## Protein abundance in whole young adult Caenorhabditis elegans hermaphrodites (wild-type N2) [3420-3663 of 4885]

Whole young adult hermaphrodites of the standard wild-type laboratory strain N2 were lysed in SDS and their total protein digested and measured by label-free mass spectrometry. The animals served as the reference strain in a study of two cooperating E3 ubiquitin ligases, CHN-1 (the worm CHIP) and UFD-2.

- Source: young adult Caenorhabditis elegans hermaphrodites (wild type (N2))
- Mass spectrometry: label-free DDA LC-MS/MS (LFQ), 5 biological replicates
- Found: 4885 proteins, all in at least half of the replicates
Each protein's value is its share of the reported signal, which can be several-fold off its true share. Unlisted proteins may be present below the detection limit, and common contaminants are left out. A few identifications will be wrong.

Gene,Description,Share (ppm),Seen in
C46F11.4,RNA helicase,11,4/5
cah-3,Putative carbonic anhydrase 3,11,4/5
dpy-4,Col_cuticle_N domain-containing protein,11,5/5
B0280.7,Uncharacterized protein B0280.7,11,5/5
Y106G6E.4,Probable 5-formyltetrahydrofolate cyclo-ligase,11,4/5
C18H9.6,Uncharacterized protein C18H9.6,11,5/5
tnt-2,TropoNin T,11,4/5
bli-3,Dual oxidase 1,11,5/5
sahd-1,Deoxynucleoside triphosphate triphosphohydrolase sahd-1,11,5/5
klp-7,Kinesin-like protein,11,4/5
C35C5.8,Saposin B-type domain-containing protein,11,5/5
CELE_Y53C10A.6,Uncharacterized protein,11,5/5
CELE_Y71G12B.25,MFS domain-containing protein,11,5/5
acsd-1,2-amino-3-carboxymuconate-6-semialdehyde decarboxylase,11,4/5
cpf-2,RRM domain-containing protein,11,4/5
gon-2,Transient receptor potential channel,11,4/5
fbxa-14,F-box domain-containing protein,11,5/5
CELE_ZK1025.3,Methyltransf_21 domain-containing protein,11,5/5
C50D2.9,PKS_AT domain-containing protein,11,5/5
cbp-3,TAZ-type domain-containing protein,11,4/5
flap-1,FLi1-Associated Protein homolog,11,4/5
ptr-24,SSD domain-containing protein,11,5/5
C10C5.3,M20_dimer domain-containing protein,11,5/5
CELE_F53F1.6,Protein containing ALS2cr12 (ALS2CR12) signature,11,5/5
popl-5,Ribonuclease P/MRP protein subunit POP5 (EC 3.1.26.5),11,5/5
qns-1,Glutamine-dependent NAD(+) synthetase (EC 6.3.5.1) (NAD(+) synthase [glutamine-hydrolyzing]),11,5/5
CELE_F33H2.2,Protein FAM91A1,11,5/5
CELE_D2045.9,Glycosyltransferase 25 family member,11,5/5
dct-6,Protein dct-6,11,5/5
CELE_W06B4.2,BcrAD_BadFG domain-containing protein,11,5/5
cest-2.1,COesterase domain-containing protein,11,5/5
vps-15,Related to yeast Vacuolar Protein Sorting factor,11,5/5
CELE_K08B12.1,Lipase_3 domain-containing protein,11,5/5
pud-4,PUD1_2 domain-containing protein,11,5/5
CELE_Y69A2AR.16,Exportin-4,11,5/5
mboa-3,"Lysophospholipid acyltransferase (Membrane Bound O-Acyl transferase, MBOAT)",11,5/5
CELE_F02D8.4,Peptidase_M14 domain-containing protein,11,5/5
ubh-1,Ubiquitin carboxyl-terminal hydrolase (EC 3.4.19.12),11,5/5
mrpl-40,"Mitochondrial Ribosomal Protein, Large",11,5/5
Y73F4A.1,DOMON domain-containing protein Y73F4A.1,11,5/5
CELE_ZC449.5,Proteoglycan 4,11,5/5
pnk-1,PaNtothenate Kinase,11,5/5
K8F801,,11,5/5
atg-18,Autophagy-related protein 18,11,5/5
aakb-2,AMPKBI domain-containing protein,11,5/5
CELE_D2030.3,Fanconi anemia group I protein,11,5/5
dgk-2,DAGKc domain-containing protein,11,5/5
CELE_F44E2.10,Malectin domain-containing protein,11,5/5
CELE_F23H11.4,Rho-GAP domain-containing protein,11,5/5
aipr-1,Aryl hydrocarbon receptor Interacting Protein (AIP) Related,11,5/5
mrpl-47,"Mitochondrial Ribosomal Protein, Large",11,5/5
CELE_T24A6.20,Acetyltransf_18 domain-containing protein,11,5/5
taap-1,TAil-Anchored Protein,11,4/5
bcs-1,BCS1 (Mitochondrial chaperone) homolog,11,5/5
CELE_F29C6.1,TCTP domain-containing protein,11,5/5
vha-7,V-type proton ATPase 116 kDa subunit a 4,11,5/5
dnj-23,J domain-containing protein,11,5/5
hpo-11,Protein kinase domain-containing protein,11,5/5
CELE_T04A11.2,Phenazine biosynthesis-like domain-containing protein,11,5/5
vps-45,Related to yeast Vacuolar Protein Sorting factor,11,5/5
hmt-1,Heavy metal tolerance factor 1,11,5/5
C15F1.2,Uncharacterized protein,11,5/5
CELE_Y67H2A.7,Peptidase_M3 domain-containing protein,11,4/5
sec-15,Exocyst complex component 6,11,5/5
CELE_F20A1.10,Transcellular chaperone signaling (X)cross tissue,11,5/5
mif-4,MIF (Macrophage migration Inhibitory Factor) related,11,4/5
mec-5,MEC-5,11,5/5
pak-1,Serine/threonine-protein kinase pak-1,11,5/5
mrps-18a,"Mitochondrial Ribosomal Protein, Small",10,5/5
C30H6.8,Thioredoxin domain-containing protein,10,5/5
srp-1,SERPIN domain-containing protein (Serine or cysteine protease inhibitor),10,5/5
zig-1,Zwei Ig domain protein zig-1,10,5/5
vps-53,Vacuolar protein sorting-associated protein 53 homolog,10,5/5
jmjd-5,Glucosamine 6-phosphate N-acetyltransferase,10,5/5
emc-3,ER membrane protein complex subunit 3,10,4/5
comt-4,Catechol-O-MethylTransferase family,10,5/5
snb-1,Synaptobrevin-1,10,4/5
cdk-11.1,Cyclin-dependent kinase 11.1,10,5/5
C14H10.2,JAKMIP_CC3 domain-containing protein,10,5/5
pch-2,Putative pachytene checkpoint protein 2,10,5/5
wrt-10,WaRThog (Hedgehog-like family),10,5/5
asah-2,Probable acid ceramidase,10,5/5
rtfo-1,RNA polymerase-associated protein RTF1 homolog,10,5/5
rnp-5,RRM domain-containing protein,10,5/5
anat-1,AANAT (Arylalkylamine N-AcetylTransferase) homolog,10,5/5
F44B9.2,Uncharacterized protein F44B9.2,10,5/5
CELE_Y41D4A.5,Tyrosine-protein phosphatase,10,5/5
mrp-4,Multidrug resistance-associated protein 1,10,5/5
ntl-4,NOT-Like (Yeast CCR4/NOT complex component),10,4/5
tag-96,GHMP_kinases_C domain-containing protein,10,5/5
CELE_F22G12.4,ANK_REP_REGION domain-containing protein,10,5/5
CELE_T17H7.1,DUF148 domain-containing protein,10,5/5
CELE_Y14H12B.1,DUF659 domain-containing protein,10,5/5
CELE_Y18D10A.11,Dynein regulatory complex subunit 4,10,5/5
kin-20,Casein kinase I isoform delta,10,4/5
ppfr-4,Serine/threonine-protein phosphatase 4 regulatory subunit ppfr-4,10,5/5
cest-13,Carboxylic ester hydrolase (EC 3.1.1.-),10,5/5
exos-9,EXOSome (Multiexonuclease complex) component,10,5/5
CELE_R07B7.9,Lipase_GDSL domain-containing protein,10,4/5
CELE_Y41E3.1,Sulfatase domain-containing protein,10,5/5
CELE_Y57G11C.1147,Protein BRICK1,10,5/5
CELE_T06A4.3,Peptidase_M14 domain-containing protein,10,5/5
ate-1,Arginyl-tRNA--protein transferase 1 (Arginyltransferase 1) (R-transferase 1) (EC 2.3.2.8) (Arginine-tRNA--protein transferase 1),10,5/5
CELE_Y47A7.2,Venom polypeptide,10,4/5
daz-1,DAZ protein 1,10,4/5
rbx-1,RING-box protein 1,10,5/5
CELE_K02B12.7,Arf-GAP domain-containing protein,10,5/5
ZK353.9,PITH domain-containing protein ZK353.9,10,5/5
K07C11.7,UPF0046 protein K07C11.7,10,3/5
CELE_M4.1,FHA domain-containing protein,10,5/5
smg-1,Serine/threonine-protein kinase smg-1,10,5/5
lig-1,DNA ligase 1,10,5/5
C06B3.6,DUF3444 domain-containing protein,10,3/5
CELE_Y57G11A.2,Vitelline membrane outer layer protein 1,9.9,5/5
exos-7,RNase_PH domain-containing protein,9.9,5/5
mcu-1,"Calcium uniporter protein, mitochondrial",9.9,5/5
CELE_F58B3.6,Interferon-related developmental regulator N-terminal domain-containing protein,9.9,5/5
hmp-2,Beta-catenin-like protein hmp-2,9.9,5/5
CELE_ZK228.3,Acetyltransf_18 domain-containing protein,9.9,4/5
git-1,GIT1 (Mammalian G protein-coupled receptor kinase InTeractor 1) homolog,9.8,4/5
rbm-12,RNA Binding Motif protein homolog,9.8,4/5
CELE_D1081.7,HTH OST-type domain-containing protein,9.8,5/5
rars-2,DALR_1 domain-containing protein,9.8,5/5
xnp-1,Transcriptional regulator ATRX homolog,9.8,5/5
sqst-2,ZZ-type domain-containing protein,9.8,5/5
CELE_Y11D7A.5,DUF148 domain-containing protein,9.8,5/5
dylt-1,DYnein Light chain (Tctex type),9.7,5/5
CELE_F36A2.2,tRNA-dihydrouridine(16/17) synthase [NAD(P)(+)],9.7,5/5
CELE_F31D4.9,NADH dehydrogenase [ubiquinone] 1 alpha subcomplex subunit 1,9.7,5/5
C06H2.2,START domain-containing protein,9.7,5/5
CELE_K09A9.6,TPR_REGION domain-containing protein,9.7,5/5
arch-1,Protein archease-like,9.7,5/5
F12F6.7,Probable DNA polymerase delta small subunit,9.7,5/5
CELE_F32D8.5,"Transmembrane protein 70 homolog, mitochondrial",9.7,4/5
CELE_T22B3.3,Major sperm protein,9.7,4/5
col-77,Col_cuticle_N domain-containing protein,9.7,5/5
CELE_K07F5.14,NUC153 domain-containing protein,9.7,5/5
crn-3,Exosome complex component 10 homolog,9.7,5/5
mtm-3,"Phosphatidylinositol-3,5-bisphosphate 3-phosphatase MTMR3",9.7,5/5
CELE_F42A10.6,MD-2-related lipid-recognition domain-containing protein,9.6,5/5
C17H12.8,CUB_2 domain-containing protein,9.6,5/5
cst-1,Serine/threonine-protein kinase cst-1,9.6,5/5
CELE_T05B9.1,Nuclear receptor domain-containing protein,9.6,4/5
clec-61,C-type LECtin,9.6,5/5
pabp-2,RRM domain-containing protein,9.5,5/5
rpc-25,"RNA Polymerase, Class III (C)",9.5,5/5
clec-186,C-type LECtin,9.5,5/5
mtm-1,"Phosphatidylinositol-3,5-bisphosphate 3-phosphatase mtm-1",9.5,5/5
dgn-1,Peptidase S72 domain-containing protein,9.5,4/5
mrps-14,Small ribosomal subunit protein uS14m,9.5,5/5
arr-1,Beta-arrestin arr-1,9.5,5/5
F59B2.3,N-acetylglucosamine-6-phosphate deacetylase,9.5,4/5
C39D10.7,Chitin-binding type-2 domain-containing protein,9.5,5/5
cdd-1,Cytidine deaminase (EC 3.5.4.5) (Cytidine aminohydrolase),9.5,4/5
fpn-1.1,Solute carrier family 40 protein,9.5,4/5
CELE_F46B6.6,Tr-type G domain-containing protein,9.5,5/5
CELE_F57B10.8,Activator of basal transcription 1,9.5,5/5
CELE_H05C05.1,RRM domain-containing protein,9.4,4/5
C45E5.1,Glycerol-3-phosphate phosphatase,9.4,4/5
pqn-51,Prion-like-(Q/N-rich)-domain-bearing protein,9.4,5/5
ubc-15,UBIQUITIN_CONJUGAT_2 domain-containing protein,9.4,4/5
ccct-1,Coiled-coil and C2 domain-containing protein 1-like,9.4,5/5
CELE_F56D5.3,Oxidored_FMN domain-containing protein,9.4,5/5
C49C8.5,Fibrinogen C-terminal domain-containing protein,9.4,3/5
col-159,Col_cuticle_N domain-containing protein,9.4,5/5
gbh-1,Probable gamma-butyrobetaine dioxygenase,9.4,5/5
ddo-3,D-aspartate oxidase 3,9.4,4/5
cpsf-2,Probable cleavage and polyadenylation specificity factor subunit 2,9.4,5/5
rfc-2,AAA domain-containing protein,9.4,5/5
emb-30,Abnormal embryogenesis protein 30,9.4,5/5
cht-4,Glyco_18 domain-containing protein,9.4,5/5
let-355,RNA helicase,9.4,5/5
CELE_W10G11.19,DUF4105 domain-containing protein,9.4,5/5
col-38,Cuticle collagen 38,9.3,5/5
gsto-1,Glutathione transferase omega-1,9.3,5/5
CELE_F23F1.4,DUF7753 domain-containing protein,9.3,5/5
CELE_F52C12.2,Probable ribosome biogenesis protein CELE_F52C12.2,9.3,4/5
vti-1,t-SNARE coiled-coil homology domain-containing protein,9.3,4/5
ZK1236.1,"Translation factor GUF1 homolog, mitochondrial",9.3,5/5
C35C5.9,Group-specific protein,9.3,4/5
tag-131,Neuferricin homolog,9.2,4/5
ints-8,INTegrator complex Subunit homolog,9.2,4/5
mxt-1,Eukaryotic translation initiation factor 4E-binding protein Mextli homolog,9.2,5/5
CELE_T04C9.1,Rho GTPase-activating protein 26,9.2,5/5
dcaf-1,DDB1- and CUL4-associated factor homolog 1,9.2,5/5
unc-36,Voltage-dependent calcium channel unc-36,9.2,5/5
F19C6.2,Uncharacterized protein F19C6.2,9.2,5/5
cdc-48.3,ATPase family protein 2 homolog,9.2,5/5
CELE_F17B5.1,Thioredoxin domain-containing protein,9.2,5/5
vms-1,tRNA endonuclease vms-1,9.2,5/5
CELE_Y106G6H.1,Saposin B-type domain-containing protein,9.2,5/5
oga-1,O-GlcNAc selective N-Acetyl-beta-D-glucosaminidase (O-GlcNAcase),9.2,4/5
rei-2,Guanine nucleotide exchange factor rei-2,9.1,5/5
C37H5.13,Acyl-coenzyme A thioesterase 8,9.1,5/5
CELE_VM106R.1,BTB domain-containing protein,9.1,4/5
CELE_Y111B2A.3,Helicase sen1,9.1,5/5
ain-1,ALG-1 INteracting protein,9.1,3/5
ver-3,Tyrosine-protein kinase receptor ver-3,9.1,5/5
CELE_F49B2.6,Aminopeptidase,9.1,5/5
sup-36,SUPpressor,9.1,5/5
ssp-35,MSP domain-containing protein,9.1,3/5
rfip-1,FIP-RBD domain-containing protein,9.1,5/5
bmk-1,Kinesin-like protein,9.1,5/5
Q23410,,9,3/5
CELE_F56B3.4,RPAP1_N domain-containing protein,9,5/5
pno-1,RNA-binding protein pno-1,9,5/5
CELE_D1086.17,TransThyretin-Related family domain,9,5/5
pdp-1,PPM-type phosphatase domain-containing protein,9,4/5
rpap-3,RPAP3_C domain-containing protein,9,4/5
acdh-8,Acyl CoA DeHydrogenase,9,5/5
nuaf-1,"Probable complex I intermediate-associated protein 30, mitochondrial",9,4/5
nas-37,Zinc metalloproteinase nas-37,9,5/5
pdhk-2,"Probable [pyruvate dehydrogenase (acetyl-transferring)] kinase, mitochondrial",9,5/5
CELE_F26G1.5,DB domain-containing protein,9,5/5
algn-5,Glyco_trans_2-like domain-containing protein,8.9,5/5
CELE_Y48C3A.20,tRNA pseudouridine(55) synthase,8.9,5/5
cogc-8,Conserved oligomeric Golgi complex subunit 8,8.9,5/5
CELE_Y62E10A.20,Tim44-like domain-containing protein,8.9,5/5
tag-307,ApaG domain-containing protein,8.9,5/5
cpt-6,Carn_acyltransf domain-containing protein,8.9,5/5
CELE_H35B03.2,Ribonuclease P protein subunit p30,8.9,5/5
nnt-1,Nicotinamide Nucleotide Transhydrogenase,8.9,5/5
C38H2.2,Glycoprotein-N-acetylgalactosamine 3-beta-galactosyltransferase 1,8.9,5/5
vps-37,VPS37 C-terminal domain-containing protein,8.9,4/5
eng-1,Endo-beta-N-acetylglucosaminidase (Glyco_hydro_85 domain-containing protein),8.9,5/5
cest-35.2,Carboxylic ester hydrolase (EC 3.1.1.-),8.8,5/5
sir-2.2,NAD-dependent protein deacylase sir-2.2,8.8,5/5
nmrk-1,Molybdopterin synthase catalytic subunit,8.8,5/5
lfe-2,Inositol-trisphosphate 3-kinase homolog,8.8,5/5
cdc-73,Cell division cycle protein 73,8.8,3/5
CELE_F25E2.3,Acyl-CoA thioesterase II,8.8,5/5
unc-76,UNC-76,8.8,5/5
acs-16,AMP-binding domain-containing protein,8.8,5/5
rme-6,Receptor-mediated endocytosis protein 6,8.8,4/5
emb-27,Cell division cycle protein 16 homolog,8.7,5/5
CELE_Y51A2D.13,PLD phosphodiesterase domain-containing protein,8.7,4/5
rrf-1,RNA-dependent RNA polymerase Family,8.7,5/5
ire-1,Serine/threonine-protein kinase/endoribonuclease ire-1,8.7,5/5
cka-2,Choline kinase A2,8.7,5/5
CELE_Y110A7A.15,Similarity,8.7,5/5
CELE_R166.2,Cleft lip and palate transmembrane protein 1 homolog,8.7,5/5
CELE_F35G12.7,Divalent-cation tolerance protein CutA,8.7,5/5
grsp-1,Glycine Rich Secreted Protein,8.7,5/5
swsn-7,SWI/SNF chromatin remodeling complex subunit swsn-7,8.7,5/5